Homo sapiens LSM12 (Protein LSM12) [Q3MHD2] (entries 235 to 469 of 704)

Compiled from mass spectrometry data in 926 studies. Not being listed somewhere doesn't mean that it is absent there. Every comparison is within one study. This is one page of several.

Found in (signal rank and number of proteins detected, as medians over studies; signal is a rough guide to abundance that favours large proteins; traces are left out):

- KARPAS-45 cells	no. 1700 of 3400 (1 study)
- U2OS cells	no. 2300 of 5900 (12 studies, middle half 1900 to 3300)
- CD34+ hematopoietic stem/progenitor cells	no. 2500 of 7000 (1 study)
- PLB-985 cells	no. 2300 of 5900 (1 study)
- LOUCY cells	no. 1800 of 3600 (1 study)
- HCT116 cells	no. 2300 of 6000 (25 studies, middle half 1900 to 2900)
- colorectal tumor	no. 2700 of 8000 (2 studies, 2600 to 2800)
- THP-1 macrophages	no. 2100 of 4900 (9 studies, middle half 1400 to 2500)
- ABC-1 cells	no. 1700 of 3300 (1 study)
- cytotrophoblast progenitor cells	no. 1600 of 2900 (1 study)
- patient-derived glioblastoma cells	no. 1900 of 4100 (1 study)
- gastric cancer cell lines	no. 2600 of 7500 (1 study)
- dermal lymphatic endothelial cells	no. 2100 of 4600 (1 study)
- 22Rv1 cells	no. 2300 of 5600 (6 studies, 1500 to 3400)
- melanoma cells	no. 2400 of 6100 (2 studies, 1800 to 2900)
- CHLA-266 cells	no. 1600 of 2700 (1 study)
- EOL-1 cells	no. 2300 of 5900 (1 study)
- skeletal muscle	no. 2000 of 4200 (3 studies, 1900 to 3200)
- MDA-MB-231 cells	no. 2100 of 4800 (28 studies, middle half 1500 to 2600)
- cancer cell lines	no. 2500 of 6900 (2 studies, 1000 to 4000)
- fibroblasts (Homo sapiens with human cytomegalovirus)	no. 2500 of 6600 (1 study)
- ME-1 cells	no. 2300 of 5800 (1 study)
- dorsolateral prefrontal cortex	no. 1600 of 2800 (1 study)
- SK-N-SH cells (Homo sapiens with West Nile virus)	no. 1700 of 3200 (1 study)
- granulosa cells	no. 2300 of 5700 (1 study)
- LNCaP cells	no. 2400 of 6000 (5 studies, 2100 to 2900)
- Caki-1 cells	no. 1800 of 3400 (1 study)
- T47D cells	no. 2200 of 5200 (6 studies, 1400 to 4800)
- peripheral blood mononuclear cells	no. 2400 of 6300 (3 studies, 2300 to 3900)
- pericytes (Homo sapiens with Human immunodeficiency virus 1 with Severe acute respiratory syndrome coronavirus 2)	no. 2500 of 6500 (1 study)
- A549-ACE2 cells	no. 2300 of 5700 (3 studies, 1500 to 2800)
- CaOV3 cells	no. 2200 of 5000 (1 study)
- NUGC-4 cells	no. 1500 of 2300 (1 study)
- endothelial cells	no. 2000 of 4300 (1 study)
- RPE1 cells	no. 2100 of 4600 (3 studies, 1900 to 3100)
- HK-2 cells (Homo sapiens with Severe acute respiratory syndrome coronavirus 2)	no. 2000 of 4300 (1 study)
- iPS cells	no. 1900 of 3800 (4 studies, 1900 to 2100)
- liver metastasis	no. 2600 of 7000 (1 study)
- lung microvascular endothelial cells	no. 2100 of 4600 (1 study)
- GP2d cells	no. 2500 of 6200 (1 study)
- PEER cells	no. 1800 of 3400 (1 study)
- AMO-1 cells	no. 2000 of 3900 (2 studies, 1700 to 2200)
- CD4+ T cells	no. 2800 of 7700 (2 studies, 1600 to 3900)
- tumor	no. 2500 of 6200 (1 study)
- SW1463 cells	no. 2900 of 8600 (1 study)
- cultured adipocytes	no. 2400 of 6000 (1 study)
- Huh-7 Lunet cells	no. 1600 of 2700 (1 study)
- CCRF-CEM cells	no. 1900 of 3600 (1 study)
- iPSC-derived neuronal cells	no. 2800 of 7600 (1 study)
- tonsil	no. 2200 of 5000 (1 study)
- LGG275 astrocytoma cells	no. 2300 of 5300 (1 study)
- intestinal organoid monolayers (Homo sapiens with microbial community)	no. 2500 of 6300 (1 study)
- HUVEC-CS cells	no. 2500 of 5900 (1 study)
- Calu-3 cells (Homo sapiens with Severe acute respiratory syndrome coronavirus 2)	no. 2800 of 7400 (3 studies, 1500 to 3600)
- 2102Ep cells	no. 1800 of 3200 (1 study)
- OCI-AML5 cells	no. 2500 of 5900 (1 study)
- MUTZ-3 cells	no. 2100 of 4200 (1 study)
- pericytes (Homo sapiens with Severe acute respiratory syndrome coronavirus 2)	no. 2600 of 6500 (1 study)
- ES-2 cells	no. 2200 of 4800 (1 study)
- Mono-Mac-6 cells	no. 2500 of 6000 (1 study)
- VM-Cub-1 cells	no. 1600 of 2400 (1 study)
- astrocytes (Homo sapiens with Human immunodeficiency virus 1 with Severe acute respiratory syndrome coronavirus 2)	no. 2400 of 5600 (1 study)
- MCF7 and T47D cells	no. 2800 of 7400 (1 study)
- C1R cells	no. 1500 of 2200 (1 study)
- OCI-AML3 cells	no. 2300 of 5100 (2 studies, 1700 to 2900)
- SKM-1 cells	no. 2500 of 6000 (1 study)
- monocyte-derived macrophages	no. 2500 of 5800 (4 studies, 1900 to 3400)
- internal thoracic artery endothelial cells	no. 1800 of 3000 (1 study)
- A673 cells	no. 2500 of 5900 (2 studies, 1800 to 3200)
- synovial membrane	no. 2700 of 7000 (1 study)
- NIH:OVCAR-3 cells	no. 2300 of 4900 (1 study)
- mammary xenograft tumor (Homo sapiens with Mus musculus)	no. 2900 of 8100 (1 study)
- epidermis of skin equivalent	no. 2000 of 3700 (1 study)
- MOLT-16 cells	no. 1900 of 3400 (1 study)
- dentate gyrus	no. 2300 of 4900 (1 study)
- SK-N-SH cells (Homo sapiens with Japanese encephalitis virus)	no. 1900 of 3200 (1 study)
- KMS-34 cells	no. 2200 of 4700 (1 study)
- astrocytes	no. 2500 of 5600 (1 study)
- HLE-B3 cells	no. 2200 of 4600 (1 study)
- low-grade serous ovarian carcinoma cell lines	no. 2400 of 5500 (1 study)
- iPSC-derived microglia	no. 2700 of 6700 (2 studies, 1800 to 3600)
- H226 cells	no. 1900 of 3100 (1 study)
- SNU-423 cells	no. 2700 of 6600 (1 study)
- placental villi	no. 1900 of 3200 (1 study)
- HaCaT cells	no. 2800 of 7100 (4 studies, 1400 to 3400)
- Hep3B2.1-7 cells	no. 2700 of 6600 (1 study)
- bone marrow plasma cells	no. 2100 of 3900 (1 study)
- glioma stem cells	no. 3100 of 8500 (2 studies, 2100 to 4000)
- PC-3 and PC-3M cells	no. 1700 of 2600 (1 study)
- astrocytes (Homo sapiens with Severe acute respiratory syndrome coronavirus 2)	no. 2500 of 5600 (1 study)
- KG-1a cells	no. 2600 of 6000 (1 study)
- bronchial epithelial cells (Homo sapiens with Severe acute respiratory syndrome-related coronavirus)	no. 2500 of 5400 (1 study)
- bronchial epithelial cells	no. 2300 of 4600 (2 studies, 1900 to 2600)
- SK-BR-3 cells	no. 2500 of 5700 (2 studies, 1200 to 3900)
- BeWo b30 cells	no. 2100 of 4000 (1 study)
- SIG-M5 cells	no. 2600 of 5800 (1 study)
- pluripotent stem cell-derived neurons	no. 2100 of 4100 (1 study)
- lung	no. 3300 of 9800 (2 studies, 2400 to 4200)
- iPSC-derived astrocytes	no. 2800 of 6900 (3 studies, 2500 to 2800)
- kidney organoids	no. 2100 of 3800 (2 studies, 1600 to 2600)
- OECM-1 cells	no. 2800 of 6700 (1 study)
- NCI-H292 cells	no. 2600 of 6000 (1 study)
- MCF-7 cells	no. 2700 of 6200 (20 studies, middle half 1700 to 3000)
- NCI-H2030 cells	no. 2700 of 6500 (2 studies, 2400 to 3000)
- fibroblasts	no. 2600 of 6000 (4 studies, 1200 to 3900)
- KURAMOCHI cells	no. 2400 of 5100 (1 study)
- tumor pericytes	no. 2500 of 5600 (1 study)
- skin	no. 2500 of 5300 (2 studies, 1600 to 3400)
- P12-ICHIKAWA cells	no. 2000 of 3300 (1 study)
- MAST109 cells	no. 3200 of 8700 (1 study)
- A549 cells (Homo sapiens with Simian adenovirus Y25 with Severe acute respiratory syndrome coronavirus 2)	no. 2700 of 6400 (1 study)
- ALL-SIL cells	no. 2000 of 3300 (1 study)
- ChiPS4 cells	no. 2100 of 3900 (1 study)
- giant cell tumor of bone cells	no. 2900 of 7000 (1 study)
- AML cells	no. 2600 of 5800 (4 studies, 1900 to 4300)
- left ventricle	no. 2700 of 6200 (3 studies, 2500 to 3200)
- Ewing sarcoma xenograft tumors (Homo sapiens with Mus musculus)	no. 2600 of 5600 (1 study)
- iPSC-derived astrocytes (Homo sapiens with JC polyomavirus)	no. 3000 of 7600 (1 study)
- iPSC-derived neural cells	no. 3100 of 8300 (1 study)
- naive pluripotent stem cells	no. 2300 of 4300 (1 study)
- SW1710 cells	no. 1700 of 2500 (1 study)
- liver spheroids	no. 2700 of 5900 (1 study)
- iPSC-derived retinal pigment epithelium	no. 3000 of 7600 (1 study)
- skin organoid epidermis	no. 2900 of 7100 (1 study)
- KG-1 cells	no. 2700 of 6000 (1 study)
- pancreatic cancer cells	no. 2800 of 6300 (3 studies, 1100 to 3000)
- white matter	no. 2100 of 3600 (1 study)
- cortical organoids	no. 2400 of 4900 (4 studies, 2000 to 3200)
- HSB-2 cells	no. 2000 of 3300 (1 study)
- AGS cells	no. 2500 of 5300 (3 studies, 1100 to 2800)
- adipose-derived stem cells	no. 2000 of 3100 (1 study)
- middle temporal gyrus	no. 2000 of 3200 (1 study)
- neuroblastoma cells	no. 2200 of 3800 (1 study)
- macrophages	no. 2200 of 3900 (1 study)
- coronary artery endothelial cells	no. 2400 of 4700 (3 studies, 1300 to 2700)
- NCI-H23 cells	no. 2800 of 6100 (2 studies, 2400 to 3100)
- AC16 cells (Homo sapiens with Severe acute respiratory syndrome coronavirus 2)	no. 2300 of 4400 (1 study)
- RCC4 cells	no. 2800 of 6300 (1 study)
- urothelial tumor cells	no. 2200 of 3700 (1 study)
- THP-1 cells (Homo sapiens with Semliki Forest virus)	no. 2500 of 4900 (1 study)
- osteosarcoma cells	no. 3000 of 7100 (1 study)
- DKFZ-BT40 cells	no. 2700 of 5600 (1 study)
- Caco-2 cells (Homo sapiens with Severe acute respiratory syndrome coronavirus 2)	no. 2600 of 5100 (4 studies, 2400 to 3300)
- Huh7 cells (Homo sapiens with SARS coronavirus)	no. 2900 of 6500 (1 study)
- OCI-AML2 cells	no. 2800 of 6100 (1 study)
- embryonic stem cells	no. 3200 of 8100 (4 studies, 2200 to 4700)
- SK-MEL-239 cells	no. 2500 of 4700 (1 study)
- SW480 cells	no. 3000 of 6900 (7 studies, 1800 to 3700)
- MRC-5 cells	no. 2500 of 4700 (2 studies, 1900 to 3100)
- pancreatic tumor	no. 3300 of 8200 (2 studies, 2900 to 3700)
- urothelial tumoroids	no. 2200 of 3800 (1 study)
- induced hepatocytes	no. 2800 of 5900 (1 study)
- Kasumi-1 cells	no. 2600 of 5000 (2 studies, 2500 to 2600)
- HFFF-TERT fibroblasts (Homo sapiens with human cytomegalovirus)	no. 2800 of 5800 (1 study)
- sensorimotor cortex	no. 2100 of 3200 (1 study)
- podocytes	no. 2000 of 2900 (1 study)
- C-28/I2 cells	no. 2200 of 3800 (1 study)
- LN-229 cells	no. 2000 of 2900 (1 study)
- SH-SY5Y cells	no. 3200 of 7500 (11 studies, middle half 2300 to 3900)
- SK-N-SH cells	no. 2100 of 3300 (1 study)
- foreskin fibroblasts	no. 2600 of 4900 (2 studies, 1700 to 3400)
- THP-1 cells (Homo sapiens with Mycobacterium marinum)	no. 2000 of 3100 (1 study)
- Caco-2 cells	no. 2500 of 4500 (5 studies, 1700 to 4700)
- JeKo-1 cells	no. 2700 of 5500 (1 study)
- T cells	no. 2300 of 4000 (5 studies, 990 to 2600)
- soleus muscle	no. 2200 of 3600 (1 study)
- A431/CCKBR cells	no. 2200 of 3500 (1 study)
- colon organoids	no. 2700 of 5400 (2 studies, 2300 to 3100)
- SW48 cells	no. 2100 of 3400 (1 study)
- colorectal cancer organoids	no. 2900 of 6300 (2 studies, 2100 to 3700)
- choroid plexus organoids	no. 2900 of 6300 (1 study)
- VCaP cells	no. 2900 of 6300 (2 studies, 2200 to 3700)
- TT cells	no. 3300 of 8100 (1 study)
- NB4 cells	no. 2600 of 4900 (2 studies, 2500 to 2700)
- CD4+ CAR-T cells	no. 2700 of 5100 (1 study)
- Mast97 cells	no. 3500 of 8700 (1 study)
- UM-UC-3 cells	no. 2400 of 4100 (2 studies, 1500 to 3300)
- craniopharyngioma	no. 2700 of 5300 (1 study)
- SEM cells	no. 3400 of 8100 (1 study)
- SU.86.86 cells	no. 3400 of 7900 (1 study)
- olfactory mucosa	no. 2200 of 3300 (1 study)
- adipocytes	no. 2100 of 3000 (1 study)
- DKFZ-BT66 cells	no. 2900 of 5700 (1 study)
- LS174T cells	no. 2200 of 3500 (1 study)
- HaCaT cells (Homo sapiens with Human alphaherpesvirus 1)	no. 2900 of 5800 (1 study)
- bone marrow mesenchymal stem cells	no. 2800 of 5500 (2 studies, 2400 to 3200)
- pancreatic duct-like organoids	no. 2700 of 5200 (2 studies, 2700 to 2800)
- endometrium	no. 2400 of 4000 (1 study)
- HCC1937 cells	no. 2400 of 4100 (1 study)
- transplanted colon organoids	no. 2600 of 4700 (1 study)
- HSC-6 cells	no. 2200 of 3200 (1 study)
- colon	no. 2900 of 5600 (2 studies, 2800 to 3000)
- bone marrow mesenchymal stromal cells	no. 2700 of 4800 (2 studies, 1600 to 3700)
- kidney tubules	no. 2700 of 5000 (1 study)
- placental villi (Homo sapiens with Zika virus)	no. 2200 of 3200 (1 study)
- A549 cells (Homo sapiens with Influenza B virus)	no. 2800 of 5300 (1 study)
- brain	no. 2900 of 5500 (2 studies, 2800 to 3000)
- iPSC-derived dopaminergic neurons	no. 3700 of 8800 (1 study)
- brain microvascular endothelial cells	no. 2900 of 5300 (3 studies, 2300 to 3100)
- GSC456 glioblastoma stem cells	no. 3300 of 7000 (1 study)
- RH36 cells	no. 2600 of 4300 (1 study)
- Hs 578T cells	no. 2900 of 5600 (2 studies, 2900 to 3000)
- substantia nigra	no. 2800 of 5000 (2 studies, 2100 to 3500)
- mesangial cells	no. 3200 of 6800 (1 study)
- prostate cancer organoids	no. 3300 of 7100 (1 study)
- N/TERT-1 keratinocytes	no. 3300 of 6900 (1 study)
- iPSC-derived podocytes	no. 2300 of 3400 (1 study)
- MDA-MB-415 cells	no. 2500 of 4000 (1 study)
- nasal epithelium ALI culture (Homo sapiens with Severe acute respiratory syndrome coronavirus 2)	no. 2600 of 4300 (1 study)
- H4 cells	no. 2800 of 5100 (1 study)
- MRC-5 cells (Homo sapiens with Simian adenovirus Y25 with Severe acute respiratory syndrome coronavirus 2)	no. 3000 of 5900 (1 study)
- Huh7 cells (Homo sapiens with MERS coronavirus)	no. 3300 of 6900 (1 study)
- A549 cells (Homo sapiens with Human adenovirus C serotype 5)	no. 3000 of 5600 (1 study)
- BT-549 cells	no. 2800 of 4800 (1 study)
- nasal epithelium ALI culture	no. 2600 of 4300 (1 study)
- HepAD38 cells	no. 2700 of 4400 (1 study)
- adrenal gland	no. 3400 of 6900 (2 studies, 3200 to 3600)
- hippocampus	no. 2800 of 4800 (1 study)
- colorectal adenoma	no. 2900 of 5200 (2 studies, 2400 to 3400)
- A-498 cells	no. 3500 of 7400 (1 study)
- breast tumor	no. 2800 of 4900 (3 studies, 1700 to 3600)
- KCNR cells	no. 3800 of 8700 (1 study)
- OVSAHO cells	no. 2900 of 5000 (1 study)
- temporal cortex	no. 2800 of 4800 (2 studies, 2700 to 3000)
- osteoblasts	no. 3500 of 7100 (1 study)
- coronary artery smooth muscle cells	no. 2500 of 3600 (2 studies, 2300 to 2700)
- retinal pigment epithelium	no. 3500 of 7100 (1 study)
- KYSE-270 cells	no. 3800 of 8300 (1 study)
- iPSC-derived cardiomyocytes	no. 3300 of 6200 (5 studies, 540 to 3300)
- myocardium	no. 3200 of 6000 (1 study)
- HFFF-TERT fibroblasts (Homo sapiens with Vaccinia virus)	no. 3500 of 6900 (2 studies, 3400 to 3600)
- MOLT-4 cells	no. 3100 of 5600 (2 studies, 2900 to 3300)
- KM12C cells	no. 3400 of 6800 (1 study)
- jejunal mucosa	no. 3400 of 6400 (1 study)
- HFFF-TERT fibroblasts	no. 3500 of 6900 (2 studies)